Putative aminodeoxychorismate lyase (SPBC19G7.02) in Schizosaccharomyces pombe [O42951]

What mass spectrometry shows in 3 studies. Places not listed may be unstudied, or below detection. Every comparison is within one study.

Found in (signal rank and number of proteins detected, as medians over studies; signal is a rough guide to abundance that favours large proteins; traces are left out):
• cultured cells [rank 2500 of 3600 (1 study)]

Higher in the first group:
• phosphate-free medium for 24 h vs before starvation — Schizosaccharomyces pombe whole-cell lysates — 1.3x
• phosphate starvation for 12 h vs phosphate-replete medium — culture medium of Schizosaccharomyces pombe cells grown in defined synthetic medium for 12 h — 1.9x (n=3)